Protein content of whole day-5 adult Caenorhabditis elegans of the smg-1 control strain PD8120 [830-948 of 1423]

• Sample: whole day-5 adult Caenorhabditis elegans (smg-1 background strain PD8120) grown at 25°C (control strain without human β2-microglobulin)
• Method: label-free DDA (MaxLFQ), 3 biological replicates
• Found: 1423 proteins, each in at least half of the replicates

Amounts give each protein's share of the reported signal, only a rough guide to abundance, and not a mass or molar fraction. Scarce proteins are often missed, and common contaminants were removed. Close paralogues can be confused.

gene,accession,description,amount (%),detected in
tbb-6,G5EF01,Tubulin beta chain,0.019,3/3
ifa-4,P90900,Intermediate filament protein ifa-4,0.019,3/3
copb-1,Q9TYL9,Coatomer subunit beta,0.019,3/3
let-92,G5EGK8,Serine/threonine-protein phosphatase 2A catalytic subunit,0.019,3/3
asp-14,Q94271,Peptidase A1 domain-containing protein,0.019,3/3
eel-1,U4PBY0,HECT-type E3 ubiquitin transferase,0.019,3/3
rop-1,Q27274,RNA-binding protein RO60,0.019,3/3
alh-7,O02266,"Succinate-semialdehyde dehydrogenase, mitochondrial",0.019,3/3
hrpa-1,Q22037,Heterogeneous nuclear ribonucleoprotein A1,0.019,3/3
csr-1,H2KZD5,Piwi domain-containing protein,0.019,3/3
rab-7,Q23146,Ras-related protein Rab-7a,0.019,3/3
semo-1,Q9XXF9,Methanethiol oxidase,0.019,3/3
trap-1,Q95XT5,Translocon-associated protein subunit alpha,0.019,3/3
phb-2,P50093,Mitochondrial prohibitin complex protein 2,0.019,3/3
R05D3.9/R05D3.10,P34542,Uncharacterized protein R05D3.9,0.019,2/3
bcat-1,P54688,"Branched-chain-amino-acid aminotransferase, cytosolic",0.019,3/3
clec-87,Q9XVS3,C-type lectin domain-containing protein 87,0.018,3/3
C01G6.3,Q17572,Lipoprotein,0.018,3/3
cap-1,P34685,F-actin-capping protein subunit alpha,0.018,3/3
cht-3,Q18143,Chitinase-like protein C25A8.4,0.018,3/3
laf-1,D0PV95,ATP-dependent RNA helicase laf-1,0.018,3/3
hacl-1,Q17474,2-hydroxyacyl-CoA lyase,0.018,3/3
C08E8.4,G5EFJ3,NADAR domain-containing protein,0.018,3/3
cope-1,O62246,Coatomer subunit epsilon,0.018,3/3
CELE_F40F8.5,H2L2A2,Filaggrin-like,0.018,3/3
dpy-11,G5EC91,Thioredoxin-related transmembrane protein 1,0.018,3/3
tppp-1,P91127,Tubulin polymerization-promoting protein homolog,0.018,3/3
cpz-2,P92005,cathepsin X,0.018,3/3
dpf-5,Q9TYX1,acylaminoacyl-peptidase,0.018,3/3
ampd-1,A0A2C9C377,AMP deaminase,0.018,3/3
tep-1,Q7YTU0,TEP1-F,0.018,3/3
vsra-1,Q9XVF1,Piwi domain-containing protein,0.018,3/3
ife-1,O45551,Eukaryotic translation initiation factor 4E-1,0.018,3/3
gcs-1,Q20117,Glutamate--cysteine ligase,0.018,3/3
dnj-19,O16303,DNaJ domain (Prokaryotic heat shock protein),0.018,3/3
lbp-3,Q20222,Fatty acid-binding protein homolog 3,0.018,3/3
CELE_ZK813.3,Q23604,FIP (Fungus-Induced Protein) Related,0.018,3/3
pah-1,P90925,Phenylalanine-4-hydroxylase,0.018,3/3
eif-3.G,Q19706,Eukaryotic translation initiation factor 3 subunit G,0.018,3/3
eif-2beta,Q21230,Eukaryotic translation initiation factor 2 subunit 2,0.018,3/3
glh-4,O76743,ATP-dependent RNA helicase glh-4,0.018,3/3
glod-4,Q09253,Glyoxalase 1,0.018,3/3
tomm-40,Q18090,Mitochondrial import receptor subunit TOM40 homolog,0.018,3/3
ife-3,O61955,Eukaryotic translation initiation factor 4E-3,0.018,3/3
idhg-1,Q20049,Isocitrate dehydrogenase,0.018,3/3
clec-41,P90732,Cubilin,0.018,3/3
ndua-12,Q9N2W7,Probable NADH dehydrogenase [ubiquinone] 1 alpha subcomplex subunit 12,0.018,3/3
nmy-2,G5EBY3,Myosin-11,0.017,3/3
kin-10,P28548,Casein kinase II subunit beta,0.017,3/3
C24G6.8,O76387,Probable peptidyl-tRNA hydrolase 2,0.017,3/3
cytb-5.1,Q93315,Cytochrome b5,0.017,3/3
rnr-1,Q03604,Ribonucleoside-diphosphate reductase large subunit,0.017,3/3
gpx-2,O62327,Glutathione peroxidase 2,0.017,3/3
sqrd-1,O62133,FAD/NAD(P)-binding domain-containing protein,0.017,3/3
glb-1,P30627,Globin-like protein,0.017,3/3
tbc-14,A0A164D380,TBC1 domain family member 15,0.017,3/3
ndub-10,Q93831,NADH dehydrogenase [ubiquinone] 1 beta subcomplex subunit 10,0.017,3/3
abcf-1,Q19554,ABC transporter domain-containing protein,0.017,3/3
gsnl-1,Q21253,Gelsolin-like protein 1,0.017,3/3
mcm-3,Q9XVR7,DNA helicase,0.017,3/3
dpyd-1,Q18164,Dihydropyrimidine dehydrogenase [NADP(+)],0.017,3/3
ttr-14,Q22192,Transthyretin-like family protein,0.017,3/3
gpdh-3,P90795,"Probable glycerol-3-phosphate dehydrogenase, mitochondrial",0.017,3/3
arl-8,G5EDC6,ADP-ribosylation factor-like protein 8B,0.017,3/3
C14F11.4,B3WFT8,AIP3 domain-containing protein,0.017,3/3
gfm-1,Q9XV52,"Elongation factor G, mitochondrial",0.017,3/3
rsp-3,Q9NEW6,"Probable splicing factor, arginine/serine-rich 3",0.017,3/3
ddx-17,Q9XUW5,RNA helicase,0.017,3/3
acs-2,O18693,"Medium-chain acyl-CoA ligase ACSF2, mitochondrial",0.017,3/3
ribo-1,Q9GZH4,Dolichyl-diphosphooligosaccharide--protein glycosyltransferase subunit 1,0.017,3/3
nra-4,H2KYE0,Nicotinic receptor-associated protein 4,0.017,3/3
rars-1,Q19825,"Probable arginine--tRNA ligase, cytoplasmic",0.017,3/3
CELE_W08F4.3,O02109,Sigma non-opioid intracellular receptor 1,0.017,3/3
spcs-2,Q9XWW1,Signal peptidase complex subunit 2,0.017,2/3
ech-5,O45106,"Enoyl-CoA hydratase, mitochondrial",0.017,3/3
dbt-1,Q23571,"Lipoamide acyltransferase component of branched-chain alpha-keto acid dehydrogenase complex, mitochondrial",0.017,3/3
CELE_Y116A8C.27,Q9U2U3,ATP synthase mitochondrial F1 complex assembly factor 2,0.016,3/3
CELE_Y71H2AM.11,Q9BL46,Peptidase M20 dimerisation domain-containing protein,0.016,3/3
dut-1,G5EET2,dUTP diphosphatase,0.016,3/3
B0395.3,Q17499,Choline/carnitine acyltransferase domain-containing protein,0.016,2/3
iffb-1,G5EGT7,Eukaryotic translation initiation factor 5B,0.016,3/3
ppm-1.A,Q19775,Protein phosphatase ppm-1.A,0.016,3/3
ttr-46,Q22285,Transthyretin-like protein 46,0.016,3/3
spcs-3,P34525,Signal peptidase complex subunit 3,0.016,3/3
cbd-1,O45599,Chitin-binding domain protein cbd-1,0.016,3/3
glrx-10,Q9N456,Glutaredoxin-1,0.016,3/3
sdha-2,O44954,"Succinate dehydrogenase [ubiquinone] flavoprotein subunit, mitochondrial",0.016,3/3
eif-3.F,Q18967,Eukaryotic translation initiation factor 3 subunit F,0.016,3/3
CELE_Y54G11A.7,Q9XW01,Tetratricopeptide repeat protein 38,0.016,3/3
imp-2,P49049,Intramembrane protease 2,0.016,3/3
pycr-1,Q21544,Pyrroline-5-carboxylate reductase,0.016,3/3
C16A3.5,Q18036,NADH dehydrogenase [ubiquinone] 1 beta subcomplex subunit 9,0.016,3/3
CELE_ZK1055.7,O76449,Protein F37C4.5,0.016,3/3
CELE_Y43F8B.1,B7FAR9,Prion-like-(Q/N-rich)-domain-bearing protein,0.016,3/3
mbug-1,G5EC22,CUB-like domain-containing protein,0.016,3/3
mars-1,Q20970,"Methionine--tRNA ligase, cytoplasmic",0.016,3/3
hrg-11.2,Q19853,C-type LECtin,0.016,3/3
pfd-6,P52554,Probable prefoldin subunit 6,0.016,3/3
acs-13,V6CLI5,Long-chain-fatty-acid--CoA ligase,0.016,3/3
men-1,Q9U296,Malic enzyme,0.016,3/3
pfas-1,Q19311,Probable phosphoribosylformylglycinamidine synthase,0.016,3/3
epi-1,Q21313,Laminin-like protein epi-1,0.016,3/3
sar-1,Q23445,Small COPII coat GTPase SAR1,0.016,3/3
rbm-3.1,O45712,RRM domain-containing protein,0.016,2/3
cysl-1,Q93244,Cysteine synthase 1,0.016,3/3
eftu-2,Q23463,Tr-type G domain-containing protein,0.016,3/3
brp-1,Q9U1S2,Bypass of Response to Pheromone in yeast,0.016,3/3
clik-2,Q09936,Calponin-like protein clik-2,0.016,3/3
C46G7.2,O02141,Uncharacterized protein,0.016,3/3
his-24,P10771,Histone 24,0.016,3/3
usp-5,P91502,Ubiquitin carboxyl-terminal hydrolase,0.016,3/3
tba-4,G5EDD4,Tubulin alpha chain,0.015,3/3
dnj-13,Q20774,DnaJ homolog subfamily B member 13,0.015,2/3
dhs-19,Q22392,"DeHydrogenases, Short chain",0.015,3/3
W03F9.1,O16999,Zinc finger protein ZPR1 homolog,0.015,2/3
CELE_T04G9.7,Q9TXQ6,DUF148 domain-containing protein,0.015,3/3
gta-1,Q21217,"Probable 4-aminobutyrate aminotransferase, mitochondrial",0.015,3/3
ccar-1,A0A0S4XR43,SAP domain-containing ribonucleoprotein,0.015,3/3
hach-1,Q19278,"3-hydroxyisobutyryl-CoA hydrolase, mitochondrial",0.015,3/3